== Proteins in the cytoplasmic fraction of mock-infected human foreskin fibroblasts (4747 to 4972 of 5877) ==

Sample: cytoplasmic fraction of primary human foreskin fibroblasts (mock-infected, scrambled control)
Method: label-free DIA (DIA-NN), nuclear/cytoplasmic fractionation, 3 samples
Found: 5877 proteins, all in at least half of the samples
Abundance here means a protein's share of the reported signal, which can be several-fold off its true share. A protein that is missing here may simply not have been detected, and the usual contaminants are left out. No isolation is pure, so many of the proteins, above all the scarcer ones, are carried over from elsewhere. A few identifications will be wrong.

FAT1 Protocadherin Fat 1 [Q14517]; 14 ppm, known location: cell membrane and nucleus
MT-CO3 Cytochrome c oxidase subunit 3 [P00414]; 14 ppm, detected in 2 of 3, known location: mitochondrion
AP5S1 AP-5 complex subunit sigma-1 [Q9NUS5]; 14 ppm, known location: cytoplasm and cytosol
GGA1 ADP-ribosylation factor-binding protein GGA1 [Q9UJY5]; 14 ppm, known location: Golgi and endosome membrane
RIOK1 Serine/threonine-protein kinase RIO1 [Q9BRS2]; 14 ppm, known location: cytoplasm and cytosol
LCMT2 tRNA wybutosine-synthesizing protein 4 [O60294]; 14 ppm
MTRR Methionine synthase reductase [Q9UBK8]; 14 ppm, known location: cytoplasm
CHD3 Chromodomain-helicase-DNA-binding protein 3 [Q12873]; 14 ppm, known location: nucleus and pml body
ARL6IP4 ADP-ribosylation factor-like protein 6-interacting protein 4 [Q66PJ3]; 14 ppm, known location: nucleus and nucleolus
SLC2A1 Solute carrier family 2, facilitated glucose transporter member 1 [P11166]; 14 ppm, known location: cell membrane and melanosome
PFKFB3 6-phosphofructo-2-kinase/fructose-2,6-bisphosphatase 3 [Q16875]; 14 ppm
GNB2 Guanine nucleotide-binding protein G(I)/G(S)/G(T) subunit beta-2 [P62879]; 14 ppm, known location: cytoplasm and perinuclear region
PHAX Phosphorylated adapter RNA export protein [Q9H814]; 14 ppm, known location: nucleus and nucleoplasm
CHKB Choline/ethanolamine kinase [Q9Y259]; 14 ppm
TNFAIP2 Tumor necrosis factor alpha-induced protein 2 [Q03169]; 14 ppm
RNASEH2B Ribonuclease H2 subunit B [Q5TBB1]; 14 ppm, known location: nucleus
AP4M1 AP-4 complex subunit mu-1 [O00189]; 14 ppm, known location: Golgi and early endosome
POP7 Ribonuclease P protein subunit p20 [O75817]; 14 ppm, known location: nucleus and nucleolus
HTRA1 Serine protease HTRA1 [Q92743]; 14 ppm, known location: cell membrane and secreted
TTI1 TELO2-interacting protein 1 homolog [O43156]; 14 ppm, known location: cytoplasm
GTF2H2/GTF2H2C General transcription factor IIH subunit 2 [Q13888]; 13 ppm, known location: nucleus
KLHL42 Kelch-like protein 42 [Q9P2K6]; 13 ppm, known location: cytoplasm and cytoskeleton
DCTPP1 dCTP pyrophosphatase 1 [Q9H773]; 13 ppm, known location: mitochondrion and nucleus
APLP2 Amyloid beta precursor like protein 2 [Q06481]; 13 ppm, known location: cell membrane and nucleus
SLC4A2 Anion exchange protein 2 [P04920]; 13 ppm, known location: apical cell membrane and basolateral cell membrane
PPP4R2 Serine/threonine-protein phosphatase 4 regulatory subunit 2 [Q9NY27]; 13 ppm, known location: cytoplasm and cytoskeleton
SSBP4 Single-stranded DNA-binding protein 4 [Q9BWG4]; 13 ppm, known location: nucleus
RTN4IP1 NAD(P)H oxidoreductase RTN4IP1, mitochondrial [Q8WWV3]; 13 ppm, known location: mitochondrion
RXRA Retinoic acid receptor RXR-alpha [P19793]; 13 ppm, known location: nucleus and cytoplasm
LAMTOR5 Ragulator complex protein LAMTOR5 [O43504]; 13 ppm, known location: lysosome and cytoplasm
JMJD6 Bifunctional arginine demethylase and lysyl-hydroxylase JMJD6 [Q6NYC1]; 13 ppm, known location: nucleus and nucleoplasm
EYA3 Protein phosphatase EYA3 [Q99504]; 13 ppm, known location: cytoplasm and nucleus
GGT7 Glutathione hydrolase 7 [Q9UJ14]; 13 ppm, known location: membrane
RBM26 RNA-binding protein 26 [Q5T8P6]; 13 ppm
NCOR1 Nuclear receptor corepressor 1 [O75376]; 13 ppm, known location: nucleus
MCL1 Induced myeloid leukemia cell differentiation protein Mcl-1 [Q07820]; 13 ppm, known location: membrane and cytoplasm
XPO6 Exportin-6 [Q96QU8]; 13 ppm, known location: nucleus and cytoplasm
TMEM126B Complex I assembly factor TMEM126B, mitochondrial [Q8IUX1]; 13 ppm, known location: mitochondrion
PCF11 Pre-mRNA cleavage complex 2 protein Pcf11 [O94913]; 13 ppm, known location: nucleus
HEG1 Protein HEG homolog 1 [Q9ULI3]; 13 ppm, known location: cell membrane and cell junction
NCKIPSD NCK-interacting protein with SH3 domain [Q9NZQ3]; 13 ppm, known location: nucleus
NUP153 Nuclear pore complex protein Nup153 [P49790]; 13 ppm, known location: nucleus and nuclear pore complex
ALPK2 Alpha-protein kinase 2 [Q86TB3]; 13 ppm, known location: basolateral cell membrane
INTS1 Integrator complex subunit 1 [Q8N201]; 13 ppm, detected in 2 of 3, known location: nucleus
LGALS8 Galectin-8 [O00214]; 13 ppm, known location: cytoplasmic vesicle and cytoplasm
KMT2B Histone-lysine N-methyltransferase 2B [Q9UMN6]; 13 ppm, detected in 2 of 3, known location: nucleus
SDF2 Stromal cell-derived factor 2 [Q99470]; 13 ppm, known location: secreted
MARVELD1 MARVEL domain-containing protein 1 [Q9BSK0]; 13 ppm, known location: cell membrane and cytoplasm
ARID5B AT-rich interactive domain-containing protein 5B [Q14865]; 13 ppm, known location: nucleus
DIRAS1 GTP-binding protein Di-Ras1 [O95057]; 13 ppm, known location: cell membrane
BPIFB1 BPI fold-containing family B member 1 [Q8TDL5]; 13 ppm, known location: secreted
PBK Lymphokine-activated killer T-cell-originated protein kinase [Q96KB5]; 13 ppm
TRPT1 tRNA 2'-phosphotransferase 1 [Q86TN4]; 13 ppm
DUSP12 Dual specificity protein phosphatase 12 [Q9UNI6]; 13 ppm, known location: nucleus and cytoplasm
SLC35C1 GDP-fucose transporter 1 [Q96A29]; 13 ppm, known location: Golgi
HELLS Lymphoid-specific helicase [Q9NRZ9]; 13 ppm, known location: nucleus
USP28 Ubiquitin carboxyl-terminal hydrolase 28 [Q96RU2]; 13 ppm, known location: nucleus and nucleoplasm
DPY19L3 Protein C-mannosyl-transferase DPY19L3 [Q6ZPD9]; 13 ppm, known location: endoplasmic reticulum
SLC16A7 Monocarboxylate transporter 2 [O60669]; 13 ppm, known location: cell membrane and basolateral cell membrane
CCNYL1 Cyclin-Y-like protein 1 [Q8N7R7]; 13 ppm, known location: cell membrane
STX2 Syntaxin-2 [P32856]; 13 ppm, known location: membrane
LRRC8C Volume-regulated anion channel subunit LRRC8C [Q8TDW0]; 13 ppm, known location: cell membrane and endoplasmic reticulum
HYCC1 Hyccin [Q9BYI3]; 13 ppm, known location: cytoplasm and cytosol
SLC37A3 Sugar phosphate exchanger 3 [Q8NCC5]; 13 ppm, known location: endoplasmic reticulum and lysosome
TRAF2 TNF receptor-associated factor 2 [Q12933]; 13 ppm, known location: cytoplasm
ISCU Iron-sulfur cluster assembly enzyme ISCU [Q9H1K1]; 13 ppm, known location: mitochondrion and cytoplasm
TANC2 Protein TANC2 [Q9HCD6]; 13 ppm, known location: cell projection and dendritic spine
KIFC1 Kinesin-like protein KIFC1 [Q9BW19]; 13 ppm, known location: nucleus and cytoplasm
PMM1 Phosphomannomutase 1 [Q92871]; 13 ppm, known location: cytoplasm
RACGAP1 Rac GTPase-activating protein 1 [Q9H0H5]; 13 ppm, known location: nucleus and cytoplasm
CASC3 Protein CASC3 [O15234]; 13 ppm, known location: cytoplasm and perinuclear region
CKAP2 Cytoskeleton-associated protein 2 [Q8WWK9]; 13 ppm, known location: cytoplasm and cytoskeleton
EXOSC6 Exosome complex component MTR3 [Q5RKV6]; 13 ppm, known location: cytoplasm and nucleus
COX6A1 Cytochrome c oxidase subunit 6A1, mitochondrial [P12074]; 13 ppm, known location: mitochondrion
NADK NAD kinase [O95544]; 13 ppm
KIF3B Kinesin-like protein KIF3B [O15066]; 13 ppm, known location: cytoplasm and cytoskeleton
NEBL Nebulette [O76041]; 13 ppm, known location: cytoplasm
SRPK1 SRSF protein kinase 1 [Q96SB4]; 13 ppm, known location: cytoplasm and nucleus
KIF22 Kinesin-like protein KIF22 [Q14807]; 13 ppm, detected in 2 of 3, known location: nucleus and cytoplasm
AMIGO2 Amphoterin-induced protein 2 [Q86SJ2]; 13 ppm, known location: cell membrane and nucleus
PDCD2 Programmed cell death protein 2 [Q16342]; 13 ppm, known location: nucleus
TRAFD1 TRAF-type zinc finger domain-containing protein 1 [O14545]; 13 ppm
OXSM 3-oxoacyl-[acyl-carrier-protein] synthase, mitochondrial [Q9NWU1]; 13 ppm, known location: mitochondrion
SIRT5 NAD-dependent protein deacylase sirtuin-5, mitochondrial [Q9NXA8]; 13 ppm, known location: mitochondrion and cytoplasm
TIMM13 Mitochondrial import inner membrane translocase subunit Tim13 [Q9Y5L4]; 13 ppm, known location: mitochondrion
ELF1 ETS-related transcription factor Elf-1 [P32519]; 13 ppm, known location: nucleus
ECSIT Evolutionarily conserved signaling intermediate in Toll pathway, mitochondrial [Q9BQ95]; 13 ppm, known location: cytoplasm and nucleus
CCNDBP1 Cyclin-D1-binding protein 1 [O95273]; 13 ppm, known location: cytoplasm and nucleus
RANBP10 Ran-binding protein 10 [Q6VN20]; 13 ppm, known location: cytoplasm and cytosol
TUBGCP6 Gamma-tubulin complex component 6 [Q96RT7]; 13 ppm, known location: cytoplasm and cytoskeleton
PTRHD1 Putative peptidyl-tRNA hydrolase PTRHD1 [Q6GMV3]; 13 ppm
POMT2 Protein O-mannosyl-transferase 2 [Q9UKY4]; 13 ppm, known location: endoplasmic reticulum
C1GALT1C1 C1GALT1-specific chaperone 1 [Q96EU7]; 13 ppm, known location: membrane
ABCB8 Mitochondrial potassium channel ATP-binding subunit [Q9NUT2]; 13 ppm, known location: mitochondrion
POLR3F DNA-directed RNA polymerase III subunit RPC6 [Q9H1D9]; 13 ppm, known location: nucleus
XRCC4 DNA repair protein XRCC4 [Q13426]; 13 ppm, known location: nucleus and chromosome
VRK1 Serine/threonine-protein kinase VRK1 [Q99986]; 13 ppm, known location: nucleus and cytoplasm
EVI5L EVI5-like protein [Q96CN4]; 13 ppm
UBIAD1 UbiA prenyltransferase domain-containing protein 1 [Q9Y5Z9]; 13 ppm, known location: endoplasmic reticulum and Golgi
CTU1 Cytoplasmic tRNA 2-thiolation protein 1 [Q7Z7A3]; 13 ppm, known location: cytoplasm
DGAT1 Diacylglycerol O-acyltransferase 1 [O75907]; 13 ppm, known location: endoplasmic reticulum
POLR1E DNA-directed RNA polymerase I subunit RPA49 [Q9GZS1]; 13 ppm, known location: nucleus and nucleolus
CBX4 E3 SUMO-protein ligase CBX4 [O00257]; 13 ppm, known location: nucleus
YLPM1 YLP motif-containing protein 1 [P49750]; 13 ppm, known location: nucleus
TARBP2 RISC-loading complex subunit TARBP2 [Q15633]; 13 ppm, known location: cytoplasm and perinuclear region
FOSL2 Fos-related antigen 2 [P15408]; 13 ppm, known location: nucleus
GALNT1 Polypeptide N-acetylgalactosaminyltransferase 1 [Q10472]; 13 ppm, known location: Golgi and secreted
ZNF281 Zinc finger protein 281 [Q9Y2X9]; 13 ppm, known location: nucleus
UQCC1 Ubiquinol-cytochrome c reductase complex assembly factor 1 [Q9NVA1]; 13 ppm, known location: mitochondrion and cytoplasmic vesicle
CDC40 Pre-mRNA-processing factor 17 [O60508]; 13 ppm, detected in 2 of 3, known location: nucleus
RGP1 RAB6A-GEF complex partner protein 2 [Q92546]; 13 ppm, known location: cytoplasm and cytosol
PEX10 Peroxisome biogenesis factor 10 [O60683]; 13 ppm, known location: peroxisome
TECPR2 Tectonin beta-propeller repeat-containing protein 2 [O15040]; 13 ppm
SGPP1 Sphingosine-1-phosphate phosphatase 1 [Q9BX95]; 13 ppm, known location: endoplasmic reticulum and cell membrane
MSH3 DNA mismatch repair protein Msh3 [P20585]; 13 ppm
CHAMP1 Chromosome alignment-maintaining phosphoprotein 1 [Q96JM3]; 13 ppm, known location: nucleus and chromosome
NSRP1 Nuclear speckle splicing regulatory protein 1 [Q9H0G5]; 13 ppm, known location: nucleus
PI4KA Phosphatidylinositol 4-kinase alpha [P42356]; 13 ppm, known location: cytoplasm and cell membrane
LIG4 DNA ligase 4 [P49917]; 13 ppm, known location: nucleus
C17orf75 Protein Njmu-R1 [Q9HAS0]; 13 ppm, known location: Golgi and cytoplasmic vesicle
DCP1B mRNA-decapping enzyme 1B [Q8IZD4]; 13 ppm, known location: cytoplasm and nucleus
DNTTIP1 Deoxynucleotidyltransferase terminal-interacting protein 1 [Q9H147]; 13 ppm, known location: nucleus
MAN1A2 Mannosyl-oligosaccharide 1,2-alpha-mannosidase IB [O60476]; 13 ppm, known location: Golgi
ARR3 Arrestin-C [P36575]; 13 ppm, detected in 2 of 3, known location: photoreceptor inner segment and cell projection
CLCN3 H(+)/Cl(-) exchange transporter 3 [P51790]; 13 ppm, known location: early endosome membrane and late endosome membrane
GULP1 PTB domain-containing engulfment adapter protein 1 [Q9UBP9]; 13 ppm, known location: cytoplasm
KYAT1 Kynurenine--oxoglutarate transaminase 1 [Q16773]; 13 ppm, known location: cytoplasm and cytosol
CD58 Lymphocyte function-associated antigen 3 [P19256]; 13 ppm, known location: cell membrane
ATE1 Arginyl-tRNA--protein transferase 1 [O95260]; 13 ppm, known location: nucleus and cytoplasm
TGFBR1 TGF-beta receptor type-1 [P36897]; 13 ppm, known location: cell membrane and cell junction
NEK1 Serine/threonine-protein kinase Nek1 [Q96PY6]; 13 ppm, known location: nucleus and cytoplasm
TMLHE Trimethyllysine dioxygenase, mitochondrial [Q9NVH6]; 13 ppm, known location: mitochondrion
ANAPC5 Anaphase-promoting complex subunit 5 [Q9UJX4]; 12 ppm, known location: nucleus and cytoplasm
CPNE7 Copine-7 [Q9UBL6]; 12 ppm, known location: cytoplasm and nucleus
INPP4A Inositol polyphosphate-4-phosphatase type I A [Q96PE3]; 12 ppm, known location: early endosome membrane and recycling endosome membrane
TFB1M Dimethyladenosine transferase 1, mitochondrial [Q8WVM0]; 12 ppm, known location: mitochondrion
MDC1 Mediator of DNA damage checkpoint protein 1 [Q14676]; 12 ppm, known location: nucleus and chromosome
LRRC41 Leucine-rich repeat-containing protein 41 [Q15345]; 12 ppm
RHOBTB3 Rho-related BTB domain-containing protein 3 [O94955]; 12 ppm, known location: Golgi
WDR7 WD repeat-containing protein 7 [Q9Y4E6]; 12 ppm
SOWAHC Ankyrin repeat domain-containing protein SOWAHC [Q53LP3]; 12 ppm
MUL1 Mitochondrial ubiquitin ligase activator of NFKB 1 [Q969V5]; 12 ppm, known location: mitochondrion and peroxisome
CAMSAP1 Calmodulin-regulated spectrin-associated protein 1 [Q5T5Y3]; 12 ppm, known location: cytoplasm and cytoskeleton
APOD Apolipoprotein D [P05090]; 12 ppm, known location: secreted
ANKRD27 Ankyrin repeat domain-containing protein 27 [Q96NW4]; 12 ppm, known location: early endosome and late endosome
TAB2 TGF-beta-activated kinase 1 and MAP3K7-binding protein 2 [Q9NYJ8]; 12 ppm, known location: membrane and endosome membrane
B3GLCT Beta-1,3-glucosyltransferase [Q6Y288]; 12 ppm, known location: endoplasmic reticulum
VWA5A von Willebrand factor A domain-containing protein 5A [O00534]; 12 ppm
DCP1A mRNA-decapping enzyme 1A [Q9NPI6]; 12 ppm, known location: cytoplasm and p-body
MYL6B Myosin light chain 6B [P14649]; 12 ppm
EXTL2 Exostosin-like 2 [Q9UBQ6]; 12 ppm, known location: endoplasmic reticulum and secreted
PDZRN3 E3 ubiquitin-protein ligase PDZRN3 [Q9UPQ7]; 12 ppm, known location: synapse and cytoplasm
PTPRG Receptor-type tyrosine-protein phosphatase gamma [P23470]; 12 ppm, known location: membrane
CETN2 Centrin-2 [P41208]; 12 ppm, known location: cytoplasm and cytoskeleton
RCC1L RCC1-like G exchanging factor-like protein [Q96I51]; 12 ppm, known location: mitochondrion
NCOA7 Nuclear receptor coactivator 7 [Q8NI08]; 12 ppm, known location: nucleus
CES2 Cocaine esterase [O00748]; 12 ppm, known location: endoplasmic reticulum
PTPMT1 Phosphatidylglycerophosphatase and protein-tyrosine phosphatase 1 [Q8WUK0]; 12 ppm, known location: mitochondrion
BPHL Serine hydrolase BPHL [Q86WA6]; 12 ppm, known location: mitochondrion
SESTD1 SEC14 domain and spectrin repeat-containing protein 1 [Q86VW0]; 12 ppm
UPF3B Regulator of nonsense transcripts 3B [Q9BZI7]; 12 ppm, known location: nucleus and cytoplasm
AURKA Aurora kinase A [O14965]; 12 ppm, known location: cytoplasm and cytoskeleton
EXOSC1 Exosome complex component CSL4 [Q9Y3B2]; 12 ppm, detected in 2 of 3, known location: nucleus and nucleolus
MRPL10 Large ribosomal subunit protein uL10m [Q7Z7H8]; 12 ppm, known location: mitochondrion
RAB2B Ras-related protein Rab-2B [Q8WUD1]; 12 ppm, known location: cell membrane and endoplasmic reticulum
SEPTIN5 Septin-5 [Q99719]; 12 ppm, known location: cytoplasm and cytoskeleton
CACNB3 Voltage-dependent L-type calcium channel subunit beta-3 [P54284]; 12 ppm, known location: cytoplasm
MLYCD Malonyl-CoA decarboxylase, mitochondrial [O95822]; 12 ppm, known location: cytoplasm and mitochondrion
TRIM33 E3 ubiquitin-protein ligase TRIM33 [Q9UPN9]; 12 ppm, known location: nucleus
TSPYL5 Testis-specific Y-encoded-like protein 5 [Q86VY4]; 12 ppm
WAC WW domain-containing adapter protein with coiled-coil [Q9BTA9]; 12 ppm, known location: nucleus
PIR Pirin [O00625]; 12 ppm, known location: nucleus and cytoplasm
NPR2 Atrial natriuretic peptide receptor 2 [P20594]; 12 ppm, known location: cell membrane
HEATR6 HEAT repeat-containing protein 6 [Q6AI08]; 12 ppm
UTP4 U3 small nucleolar RNA-associated protein 4 homolog [Q969X6]; 12 ppm, detected in 2 of 3, known location: nucleus and nucleolus
USP32 Ubiquitin carboxyl-terminal hydrolase 32 [Q8NFA0]; 12 ppm, known location: Golgi
RASAL2 Ras GTPase-activating protein nGAP [Q9UJF2]; 12 ppm
UBAC2 Ubiquitin-associated domain-containing protein 2 [Q8NBM4]; 12 ppm, known location: endoplasmic reticulum
APOBEC3C DNA dC->dU-editing enzyme APOBEC-3C [Q9NRW3]; 12 ppm, known location: nucleus and cytoplasm
SNX21 Sorting nexin-21 [Q969T3]; 12 ppm, known location: cytoplasmic vesicle membrane and early endosome membrane
VPS37B Vacuolar protein sorting-associated protein 37B [Q9H9H4]; 12 ppm, known location: late endosome membrane
MAD1L1 Mitotic spindle assembly checkpoint protein MAD1 [Q9Y6D9]; 12 ppm, known location: nucleus and chromosome
SNX7 Sorting nexin-7 [Q9UNH6]; 12 ppm, known location: early endosome membrane
DPH5 Diphthine methyl ester synthase [Q9H2P9]; 12 ppm
STAU2 Double-stranded RNA-binding protein Staufen homolog 2 [Q9NUL3]; 12 ppm, known location: cytoplasm and nucleus
EFS Embryonal Fyn-associated substrate [O43281]; 12 ppm
SPATA18 Mitochondria-eating protein [Q8TC71]; 12 ppm, known location: cytoplasm and cytosol
SACS Sacsin [Q9NZJ4]; 12 ppm, known location: cytoplasm
CROT Peroxisomal carnitine O-octanoyltransferase [Q9UKG9]; 12 ppm, known location: peroxisome
CFAP410 Cilia- and flagella-associated protein 410 [O43822]; 12 ppm, known location: mitochondrion and cytoplasm
TAPBPL Tapasin-related protein [Q9BX59]; 12 ppm, known location: cell membrane and endoplasmic reticulum
BRI3BP BRI3-binding protein [Q8WY22]; 12 ppm, known location: mitochondrion
LIX1L LIX1-like protein [Q8IVB5]; 12 ppm
TAMM41 Phosphatidate cytidylyltransferase, mitochondrial [Q96BW9]; 12 ppm, known location: mitochondrion
ZBTB21 Zinc finger and BTB domain-containing protein 21 [Q9ULJ3]; 12 ppm, known location: nucleus
NRP1 Neuropilin-1 [O14786]; 12 ppm, known location: secreted and mitochondrion
NME6 Nucleoside diphosphate kinase 6 [O75414]; 12 ppm
CCDC86 Coiled-coil domain-containing protein 86 [Q9H6F5]; 12 ppm, known location: nucleus and chromosome
PHETA2 Sesquipedalian-2 [Q6ICB4]; 12 ppm, known location: early endosome and recycling endosome
UNC93B1 Protein unc-93 homolog B1 [Q9H1C4]; 12 ppm, known location: endoplasmic reticulum and endosome
SLC29A1 Equilibrative nucleoside transporter 1 [Q99808]; 12 ppm, known location: basolateral cell membrane and apical cell membrane
PANK2 Pantothenate kinase 2, mitochondrial [Q9BZ23]; 12 ppm, known location: mitochondrion and nucleus
RBM24/RBM38 RNA-binding protein 24 [Q9BX46]; 12 ppm, known location: nucleus and cytoplasm
CSTF1 Cleavage stimulation factor subunit 1 [Q05048]; 12 ppm, detected in 2 of 3, known location: nucleus
DHODH Dihydroorotate dehydrogenase (quinone), mitochondrial [Q02127]; 12 ppm, known location: mitochondrion
MTG1 Mitochondrial ribosome-associated GTPase 1 [Q9BT17]; 12 ppm, known location: mitochondrion
ZSWIM9 Uncharacterized protein ZSWIM9 [Q86XI8]; 12 ppm, detected in 2 of 3
ATP11C Phospholipid-transporting ATPase IG [Q8NB49]; 12 ppm, known location: cell membrane and endoplasmic reticulum
DHX37 Probable ATP-dependent RNA helicase DHX37 [Q8IY37]; 12 ppm, known location: nucleus and nucleolus
LGALS7 Galectin-7 [P47929]; 12 ppm, detected in 2 of 3, known location: cytoplasm and nucleus
NSUN4 5-cytosine rRNA methyltransferase NSUN4 [Q96CB9]; 12 ppm, known location: mitochondrion
GTF3C4 General transcription factor 3C polypeptide 4 [Q9UKN8]; 12 ppm, known location: nucleus
CSTF2T Cleavage stimulation factor subunit 2 tau variant [Q9H0L4]; 12 ppm, known location: nucleus
ZNF593 Zinc finger protein 593 [O00488]; 12 ppm, known location: nucleus and nucleolus
APBA1 Amyloid-beta A4 precursor protein-binding family A member 1 [Q02410]; 12 ppm, known location: cytoplasm and perinuclear region
ALG3 Dol-P-Man:Man(5)GlcNAc(2)-PP-Dol alpha-1,3-mannosyltransferase [Q92685]; 12 ppm, known location: endoplasmic reticulum
CUSTOS Protein CUSTOS [Q96C57]; 12 ppm, known location: nucleus
DTL Denticleless protein homolog [Q9NZJ0]; 12 ppm, known location: nucleus and cytoplasm
DYNC2H1 Cytoplasmic dynein 2 heavy chain 1 [Q8NCM8]; 12 ppm, known location: cytoplasm and cytoskeleton
EGR1 Early growth response protein 1 [P18146]; 12 ppm, known location: nucleus and cytoplasm
FBLN5 Fibulin-5 [Q9UBX5]; 12 ppm, known location: secreted and extracellular space
CCDC80 Coiled-coil domain-containing protein 80 [Q76M96]; 12 ppm, known location: secreted and extracellular space
AHCYL2 Adenosylhomocysteinase 3 [Q96HN2]; 12 ppm, known location: cytoplasm and microsome
POLR1A DNA-directed RNA polymerase I subunit RPA1 [O95602]; 12 ppm, known location: nucleus and nucleolus
SLC2A14 Solute carrier family 2, facilitated glucose transporter member 14 [Q8TDB8]; 12 ppm, known location: cell membrane
MRPS6 Small ribosomal subunit protein bS6m [P82932]; 12 ppm, known location: mitochondrion